DNA primase (dnaG) in Bordetella pertussis [Q7VWM4]

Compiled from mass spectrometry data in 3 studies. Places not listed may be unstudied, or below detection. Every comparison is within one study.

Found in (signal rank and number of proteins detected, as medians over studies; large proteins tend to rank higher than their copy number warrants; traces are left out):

- cultured cells: #1400 of 2300 (1 study)

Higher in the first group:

- hfq deletion vs wild type, both in iron-replete medium, in Bordetella pertussis Tohama I cultured in Steiner-Scholte medium: quantified only in hfq mutant iron-replete (n=4)
- iron-depleted vs iron-replete medium, wild type, in Bordetella pertussis Tohama I cultured in Steiner-Scholte medium: quantified only in WT iron-depleted (n=4)
- iron-depleted vs iron-replete medium, hfq mutant, in Bordetella pertussis Tohama I cultured in Steiner-Scholte medium: 11-fold (n=4)

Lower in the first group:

- JN1 rplN 5'-UTR mutant vs wild type, in Bordetella pertussis Tohama I bacterial cells grown in Stainer-Scholte medium: 2.6-fold (n=3)